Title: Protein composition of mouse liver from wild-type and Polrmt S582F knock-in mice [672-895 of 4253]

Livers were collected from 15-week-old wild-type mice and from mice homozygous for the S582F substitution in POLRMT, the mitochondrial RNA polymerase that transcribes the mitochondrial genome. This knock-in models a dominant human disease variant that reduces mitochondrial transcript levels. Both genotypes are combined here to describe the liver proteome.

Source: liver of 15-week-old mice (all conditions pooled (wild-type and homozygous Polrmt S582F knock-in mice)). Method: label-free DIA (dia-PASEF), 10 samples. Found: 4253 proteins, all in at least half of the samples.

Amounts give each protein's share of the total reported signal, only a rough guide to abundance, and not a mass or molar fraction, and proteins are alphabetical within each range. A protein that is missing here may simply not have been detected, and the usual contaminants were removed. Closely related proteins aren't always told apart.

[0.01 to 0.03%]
- A1cf, APOBEC1 complementation factor
- Aacs, Acetoacetyl-CoA synthetase
- Aars1, Alanine--tRNA ligase, cytoplasmic
- Acad10, Acyl-CoA dehydrogenase family member 10
- Acot8, Acyl-coenzyme A thioesterase 8
- Acsl5, Long-chain-fatty-acid--CoA ligase 5
- Acss2, Acetyl-coenzyme A synthetase, cytoplasmic
- Actc1, Actin, alpha cardiac muscle 1
- Acy3, N-acyl-aromatic-L-amino acid amidohydrolase (carboxylate-forming)
- Adi1, Acireductone dioxygenase
- Agxt2, Alanine--glyoxylate aminotransferase 2, mitochondrial
- Aldoa, Fructose-bisphosphate aldolase A
- Ambp, Protein AMBP
- Anp32a, Acidic leucine-rich nuclear phosphoprotein 32 family member A
- Anp32b, Acidic leucine-rich nuclear phosphoprotein 32 family member B
- Anxa4, Annexin A4
- Ap2a2, AP-2 complex subunit alpha-2
- Apeh, Acylamino-acid-releasing enzyme
- Apip, Methylthioribulose-1-phosphate dehydratase
- Arcn1, Coatomer subunit delta
- Arf4, ADP-ribosylation factor 4
- Arpc3, Actin-related protein 2/3 complex subunit 3
- Asgr1, Asialoglycoprotein receptor 1
- Aspg, 60 kDa lysophospholipase
- Atic, Bifunctional purine biosynthesis protein ATIC
- Atp1b1, Sodium/potassium-transporting ATPase subunit beta-1
- Bpnt1, 3'(2'),5'-bisphosphate nucleotidase 1
- Bsg, Basigin
- Btf3, Transcription factor BTF3
- C4b, Complement C4-B
- Ca5a, Carbonic anhydrase 5A, mitochondrial
- Calm1/Calm2/Calm3, Calmodulin-1
- Capzb, F-actin-capping protein subunit beta
- Cbr4, 3-oxoacyl-[acyl-carrier-protein] reductase
- Ccs, Copper chaperone for superoxide dismutase
- Cct4, T-complex protein 1 subunit delta
- Cct5, T-complex protein 1 subunit epsilon
- Cct7, T-complex protein 1 subunit eta
- Cdc37, Hsp90 co-chaperone Cdc37
- Cdc42ep4, Cdc42 effector protein 4
- Chchd2, Coiled-coil-helix-coiled-coil-helix domain-containing protein 2
- Chchd3, MICOS complex subunit Mic19
- Clta, Clathrin light chain A
- Cndp2, Cytosolic non-specific dipeptidase
- Coasy, Bifunctional coenzyme A synthase
- Copa, Coatomer subunit alpha
- Copb2, Coatomer subunit beta'
- Cox7a2, Cytochrome c oxidase subunit 7A2, mitochondrial
- Cpox, Oxygen-dependent coproporphyrinogen-III oxidase, mitochondrial
- Crip2, Cysteine-rich protein 2
- Ctsh, Pro-cathepsin H
- Cyp1a2, Cytochrome P450 1A2
- Cyp2c40, Cytochrome P450 2C40
- Cyp2c70, Cytochrome P450 2C70
- Cyp3a13, Cytochrome P450 3A13
- Dars1, Aspartate--tRNA ligase, cytoplasmic
- Ddi2, Protein DDI1 homolog 2
- Ddx3y, ATP-dependent RNA helicase DDX3Y
- Ddx5, Probable ATP-dependent RNA helicase DDX5
- Dglucy, D-glutamate cyclase, mitochondrial
- Dhfr, Dihydrofolate reductase
- Dhrs1, Dehydrogenase/reductase SDR family member 1
- Dlat, Dihydrolipoyllysine-residue acetyltransferase component of pyruvate dehydrogenase complex, mitochondrial
- Dnaja3, DnaJ homolog subfamily A member 3, mitochondrial
- Dnajc3, DnaJ homolog subfamily C member 3
- Dpp3, Dipeptidyl peptidase 3
- Dusp3, Dual specificity protein phosphatase 3
- Echdc1, Ethylmalonyl-CoA decarboxylase
- Echdc3, Enoyl-CoA hydratase domain-containing protein 3, mitochondrial
- Eci2, Enoyl-CoA delta isomerase 2
- Eif2s3x, Eukaryotic translation initiation factor 2 subunit 3, X-linked
- Eif3j1/Eif3j2, Eukaryotic translation initiation factor 3 subunit J-A
- Eif5, Eukaryotic translation initiation factor 5
- Eif6, Eukaryotic translation initiation factor 6
- Elavl1, ELAV-like protein 1
- Ephx1, Epoxide hydrolase 1
- Etf1, Eukaryotic peptide chain release factor subunit 1
- Fam162a, Protein FAM162A
- Farsb, Phenylalanine--tRNA ligase beta subunit
- Fdxr, NADPH:adrenodoxin oxidoreductase, mitochondrial
- Fgb, Fibrinogen beta chain
- Flnb, Filamin-B
- Fmo1, Flavin-containing monooxygenase 1
- Fn1, Fibronectin
- Ftl1, Ferritin light chain 1
- Gale, UDP-glucose 4-epimerase
- Gamt, Guanidinoacetate N-methyltransferase
- Gckr, Glucokinase regulatory protein
- Gclc, Glutamate--cysteine ligase catalytic subunit
- Gldc, Glycine dehydrogenase (decarboxylating), mitochondrial
- Gls2, Glutaminase liver isoform, mitochondrial
- Gm4952, Glycine N-acyltransferase-like protein
- Gpd2, Glycerol-3-phosphate dehydrogenase, mitochondrial
- Gpx4, Phospholipid hydroperoxide glutathione peroxidase GPX4
- Grpel1, GrpE protein homolog 1, mitochondrial
- Gsr, Glutathione reductase, mitochondrial
- Gstm2, Glutathione S-transferase Mu 2
- Gulo, L-gulonolactone oxidase
- Hdgf, Hepatoma-derived growth factor
- Hnrnpa3, Heterogeneous nuclear ribonucleoprotein A3
- Hnrnpl, Heterogeneous nuclear ribonucleoprotein L
- Hnrnpm, Heterogeneous nuclear ribonucleoprotein M
- Hp, Haptoglobin
- Hrg, Histidine-rich glycoprotein
- Hsd17b13, 17-beta-hydroxysteroid dehydrogenase 13
- Hsdl2, Hydroxysteroid dehydrogenase-like protein 2
- Hspa4, Heat shock 70 kDa protein 4
- Hykk, Hydroxylysine kinase
- Iah1, Isoamyl acetate-hydrolyzing esterase 1 homolog
- Idh3a, Isocitrate dehydrogenase [NAD] subunit alpha, mitochondrial
- Idi1, Isopentenyl-diphosphate Delta-isomerase 1
- Ifi35, Interferon-induced 35 kDa protein homolog
- Iigp1, Interferon-inducible GTPase 1
- Iqgap2, Ras GTPase-activating-like protein IQGAP2
- Keg1, Glycine N-acyltransferase-like protein Keg1
- Khsrp, Far upstream element-binding protein 2
- Kpnb1, Importin subunit beta-1
- Lamp2, Lysosome-associated membrane glycoprotein 2
- Lasp1, LIM and SH3 domain protein 1
- Lima1, LIM domain and actin-binding protein 1
- Lman1, Protein ERGIC-53
- Lonp1, Lon protease homolog, mitochondrial
- Lrp1, Prolow-density lipoprotein receptor-related protein 1
- Lrpprc, Leucine-rich PPR motif-containing protein, mitochondrial
- Lta4h, Leukotriene A-4 hydrolase
- Lum, Lumican
- Macroh2a1, Core histone macro-H2A.1
- Mavs, Mitochondrial antiviral-signaling protein
- Mccc2, Methylcrotonoyl-CoA carboxylase beta chain, mitochondrial
- Metap2, Methionine aminopeptidase 2
- Mpst, 3-mercaptopyruvate sulfurtransferase
- Mtarc1, Mitochondrial amidoxime-reducing component 1
- Mtpn, Myotrophin
- Mydgf, Myeloid-derived growth factor
- Nadk2, NAD kinase 2, mitochondrial
- Naprt, Nicotinate phosphoribosyltransferase
- Nars1, Asparagine--tRNA ligase, cytoplasmic
- Ndufa9, NADH dehydrogenase [ubiquinone] 1 alpha subcomplex subunit 9, mitochondrial
- Ndufb5, NADH dehydrogenase [ubiquinone] 1 beta subcomplex subunit 5, mitochondrial
- Ndufb7, NADH dehydrogenase [ubiquinone] 1 beta subcomplex subunit 7
- Ndufc2, NADH dehydrogenase [ubiquinone] 1 subunit C2
- Ndufs5, NADH dehydrogenase [ubiquinone] iron-sulfur protein 5
- Ndufv2, NADH dehydrogenase [ubiquinone] flavoprotein 2, mitochondrial
- Nedd8, Ubiquitin-like protein NEDD8
- Nnt, NAD(P) transhydrogenase, mitochondrial
- Nsfl1c, NSFL1 cofactor p47
- Nudc, Nuclear migration protein nudC
- Pafah1b2, Platelet-activating factor acetylhydrolase IB subunit alpha2
- Pdia5, Protein disulfide-isomerase A5
- Pdxk, Pyridoxal kinase
- Pdzk1, Na(+)/H(+) exchange regulatory cofactor NHE-RF3
- Picalm, Phosphatidylinositol-binding clathrin assembly protein
- Pkm, Pyruvate kinase PKM
- Pla2g12b, Group XIIB secretory phospholipase A2-like protein
- Plec, Plectin
- Plg, Plasminogen
- Plpbp, Pyridoxal phosphate homeostasis protein
- Pon2, Serum paraoxonase/arylesterase 2
- Ppif, Peptidyl-prolyl cis-trans isomerase F, mitochondrial
- Prps1, Ribose-phosphate pyrophosphokinase 1
- Psma4, Proteasome subunit alpha type-4
- Psmb4, Proteasome subunit beta type-4
- Psmc1, 26S proteasome regulatory subunit 4
- Psmc3, 26S proteasome regulatory subunit 6A
- Psmc4, 26S proteasome regulatory subunit 6B
- Psmc6, 26S proteasome regulatory subunit 10B
- Psmd7, 26S proteasome non-ATPase regulatory subunit 7
- Psmd9, 26S proteasome non-ATPase regulatory subunit 9
- Ptbp1, Polypyrimidine tract-binding protein 1
- Ptgr2, Prostaglandin reductase 2
- Rab11b, Ras-related protein Rab-11B
- Rab14, Ras-related protein Rab-14
- Rac1, Ras-related C3 botulinum toxin substrate 1
- Rad23b, UV excision repair protein RAD23 homolog B
- Rap1b, Ras-related protein Rap-1b
- Rbp4, Retinol-binding protein 4
- Rpl10, Large ribosomal subunit protein uL16
- Rpl13a, Large ribosomal subunit protein uL13
- Rpl28, Large ribosomal subunit protein eL28
- Rpl38, Large ribosomal subunit protein eL38
- Rpn2, Dolichyl-diphosphooligosaccharide--protein glycosyltransferase subunit 2
- Rps26, Small ribosomal subunit protein eS26
- Rtcb, RNA-splicing ligase RtcB homolog
- Sars1, Serine--tRNA ligase, cytoplasmic
- Sec61b, Protein transport protein Sec61 subunit beta
- Sf3b2, Splicing factor 3B subunit 2
- Sfpq, Splicing factor, proline- and glutamine-rich
- Shpk, Sedoheptulokinase
- Sirt3, NAD-dependent protein deacetylase sirtuin-3
- Slc25a1, Tricarboxylate transport protein, mitochondrial
- Slc25a10, Mitochondrial dicarboxylate carrier
- Slc25a11, Mitochondrial 2-oxoglutarate/malate carrier protein
- Slc25a12, Electrogenic aspartate/glutamate antiporter SLC25A12, mitochondrial
- Snrpd3, Small nuclear ribonucleoprotein Sm D3
- Snu13, NHP2-like protein 1
- Snx2, Sorting nexin-2
- Sptan1, Spectrin alpha chain, non-erythrocytic 1
- Sptbn1, Spectrin beta chain, non-erythrocytic 1
- Sqor, Sulfide:quinone oxidoreductase, mitochondrial
- Srsf1, Serine/arginine-rich splicing factor 1
- Srsf7, Serine/arginine-rich splicing factor 7
- Ssr1, Translocon-associated protein subunit alpha
- Ssr4, Translocon-associated protein subunit delta
- Stard5, StAR-related lipid transfer protein 5
- Tagln2, Transgelin-2
- Tardbp, TAR DNA-binding protein 43
- Tars1, Threonine--tRNA ligase 1, cytoplasmic
- Tecr, Very-long-chain enoyl-CoA reductase
- Tmed10, Transmembrane emp24 domain-containing protein 10
- Tmem205, Transmembrane protein 205
- Tpk1, Thiamine pyrophosphokinase 1
- Tpmt, Thiopurine S-methyltransferase
- Tpp1, Tripeptidyl-peptidase 1
- Tpt1, Translationally-controlled tumor protein
- Ttc38, Tetratricopeptide repeat protein 38
- Ttpa, Alpha-tocopherol transfer protein
- Txndc17, Thioredoxin domain-containing protein 17
- Txnrd1, Thioredoxin reductase 1, cytoplasmic
- Ube2v1, Ubiquitin-conjugating enzyme E2 variant 1
- Ubqln1, Ubiquilin-1
- Ufm1, Ubiquitin-fold modifier 1
- Vars1, Valine--tRNA ligase
- Vdac2, Non-selective voltage-gated ion channel VDAC2
- Wdr1, WD repeat-containing protein 1